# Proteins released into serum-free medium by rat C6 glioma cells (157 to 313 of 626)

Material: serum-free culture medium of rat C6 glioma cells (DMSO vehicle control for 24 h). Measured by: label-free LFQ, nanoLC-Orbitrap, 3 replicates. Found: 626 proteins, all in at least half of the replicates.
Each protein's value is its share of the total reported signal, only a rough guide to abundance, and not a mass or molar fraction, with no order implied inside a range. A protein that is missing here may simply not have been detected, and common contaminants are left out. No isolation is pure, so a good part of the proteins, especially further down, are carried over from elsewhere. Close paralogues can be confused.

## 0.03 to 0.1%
gene	annotated in
Acly	cytoplasm and cytosol
Aldoc	
Anp32a	nucleus and cytoplasm
Arpc1b	cytoplasm and cytoskeleton
Atic	cytoplasm and cytosol
Calr	endoplasmic reticulum and cytoplasm
Calu	endoplasmic reticulum and Golgi
Cd44	cell membrane and cell projection
Clic1	nucleus and cytoplasm
Col5a1	secreted and extracellular space
Crip2	
Ddx39b	nucleus and cytoplasm
Eef1d	nucleus
Fam3c	secreted and cytoplasmic vesicle
Gda	
Gpr15lg	secreted
Hdgf	nucleus and cytoplasm
Hk1	mitochondrion and cytoplasm
Hmgb2	nucleus and chromosome
Hnrnpa3	nucleus
Hspa4	cytoplasm
Hspa5	endoplasmic reticulum and melanosome
Idh1	cytoplasm and cytosol
Kpnb1	cytoplasm and nucleus
Lgals3	cytoplasm and nucleus
Loxl2	secreted and extracellular space
Map4	cytoplasm and cytoskeleton
Mgp	secreted
Mif	secreted and cytoplasm
Mmp3	secreted and extracellular space
Mtpn	cytoplasm and nucleus
Myl6	
Nrp2	membrane
Pabpc1	cytoplasm and stress granule
Pam	cytoplasmic vesicle and secretory vesicle membrane
Pcna	nucleus
Pcsk1n	secreted and Golgi
Pdlim1	cytoplasm and cytoskeleton
Pgm1	cytoplasm
Plod2	rough endoplasmic reticulum membrane
Prdx5	mitochondrion and cytoplasm
Psma6	cytoplasm and nucleus
Ptgfrn	endoplasmic reticulum and Golgi
Ptn	secreted
Rack1	cell membrane and cytoplasm
Rpl10a	cytoplasm
Rplp0	nucleus and cytoplasm
Rps12	nucleus and nucleolus
Rps21	cytoplasm and cytosol
Rps3	cytoplasm and nucleus
Rpsa	cell membrane and cytoplasm
Sdcbp	cell junction and focal adhesion
Septin11	cytoplasm and cytoskeleton
Septin2	cytoplasm and cytoskeleton
Set	cytoplasm and cytosol
Snd1	cytoplasm and nucleus
Stip1	cytoplasm and nucleus
Stmn1	cytoplasm and cytoskeleton
Taldo1	nucleus and cytoplasm
Tmsb10	cytoplasm and cytoskeleton
Tpt1	cytoplasm
Uba1	cytoplasm and mitochondrion
Uchl1	cytoplasm and endoplasmic reticulum
Ywhaq	cytoplasm

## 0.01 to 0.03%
gene	annotated in
Acot7	cytoplasm and cytosol
Actr2	cytoplasm and cytoskeleton
Adam15	endomembrane system and cell junction
Akr1a1	cytoplasm and cytosol
Anp32b	nucleus
Ap1m1	cytoplasmic vesicle and clathrin-coated vesicle membrane
Arpc2	cytoplasm and cytoskeleton
Atp6ap1	endoplasmic reticulum and cytoplasmic vesicle
Atp6ap2	endoplasmic reticulum and lysosome
Atrn	cell membrane and secreted
Banf1	nucleus and chromosome
Btd	secreted and extracellular space
Cald1	cytoplasm and cytoskeleton
Cant1	endoplasmic reticulum and Golgi
Capza1	cytoplasm and cytoskeleton
Capzb	cytoplasm and cytoskeleton
Cast	
Ccn2	secreted and extracellular space
Cd14	cell membrane and secreted
Cdv3	cytoplasm
Clic4	cytoplasm and cytoskeleton
Csrp1	nucleus
Cstb	cytoplasm
Ddb1	cytoplasm and nucleus
Dstn	
Eif4a2	
Fkbp1a	cytoplasm and cytosol
Fkbp4	cytoplasm and cytosol
Flnc	cytoplasm and membrane
Fuca1	lysosome
Glrx3	cytoplasm and cytosol
Got2	mitochondrion and cell membrane
H1-5	nucleus and chromosome
Hint1	cytoplasm and nucleus
Hnrnpl	nucleus and nucleoplasm
Hnrnpu	nucleus and chromosome
Hsp90b1	endoplasmic reticulum and sarcoplasmic reticulum lumen
Hspe1	mitochondrion
Il1rap	membrane
Khsrp	nucleus and cytoplasm
Lfng	Golgi
Mapre1	cytoplasm and cytoskeleton
Metrnl	secreted
Mrc2	cell membrane
Nasp	cytoplasm and nucleus
Ncam1	cell membrane
Niban2	cytoplasm and cytosol
Nme1	cytoplasm and nucleus
Nono	nucleus and nucleolus
Nptn	cell membrane and postsynaptic density
Nutf2	cytoplasm and cytosol
Pa2g4	cytoplasm and nucleus
Pdcd6ip	cytoplasm and cytosol
Pdia4	endoplasmic reticulum and melanosome
Pdia6	endoplasmic reticulum and cell membrane
Pitpna	cytoplasm and nucleus
Prdx6	cytoplasm and lysosome
Psma5	cytoplasm and nucleus
Psma7	cytoplasm and nucleus
Psmb1	cytoplasm and nucleus
Psmb6	cytoplasm and nucleus
Psme1	
Psme2	
Ptbp1	nucleus
Ptges3	cytoplasm
Ptprz1	cell membrane and secreted
Rac1	cell membrane and melanosome
Rad23b	nucleus and cytoplasm
Rbbp7	nucleus
Rbmxrtl/Rbmxl1	nucleus
Rpl12	cytoplasm
Rpl5	cytoplasm and nucleus
Rplp1	
Rps11	cytoplasm and nucleus
Rps16	cytoplasm and nucleus
Rps19	cytoplasm and nucleus
Rps28	cytoplasm and cytosol
Rps3a	cytoplasm and nucleus
Rps4x	cytoplasm and nucleus
Rps8	cytoplasm and membrane
S100a10	
Sarnp	nucleus
Scg2	secreted
Septin7	cytoplasm and chromosome
Serbp1	cytoplasm and nucleus
Serpinb1a	secreted and cytoplasm
Spon2	secreted and extracellular space
Srsf2	nucleus
St13	cytoplasm
Tubb4b	cytoplasm and cytoskeleton
Txnl1	cytoplasm and nucleus
Txnrd1	cytoplasm
Ube2n	